## FHL1 Four and a half LIM domains 1 in Equus caballus [A0A3Q2HTN1]

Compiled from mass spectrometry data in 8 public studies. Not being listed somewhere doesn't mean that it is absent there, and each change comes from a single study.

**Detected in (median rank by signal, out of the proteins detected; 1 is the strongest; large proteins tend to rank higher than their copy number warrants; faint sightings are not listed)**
• left atrium: rank 76 of 3100 (3 studies, 25 to 150)
• right atrium: rank 220 of 3900 (2 studies, 140 to 290)
• right ventricle: rank 300 of 4600 (1 study)
• deep digital flexor tendon: rank 340 of 3900 (1 study)
• left ventricle: rank 330 of 3600 (2 studies, 260 to 390)
• dental pulp: rank 170 of 880 (1 study)
• superficial digital flexor tendon: rank 410 of 4600 (1 study)
• common digital extensor tendon: rank 400 of 3800 (1 study)
• articular cartilage: rank 920 of 3000 (1 study)
• myofibroblasts: rank 1100 of 3200 (1 study)
• endometrium: rank 1200 of 2000 (1 study)